## CAR 15:1

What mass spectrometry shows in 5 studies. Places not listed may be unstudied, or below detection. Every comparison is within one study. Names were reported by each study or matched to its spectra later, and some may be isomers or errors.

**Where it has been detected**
* liver (Mus musculus)  3 studies
* skeletal muscle (Mus musculus)  2 studies
* epididymal adipose tissue (Mus musculus)  1 study
* cerebral cortex (Mus musculus)  1 study
* brain (Mus musculus)  1 study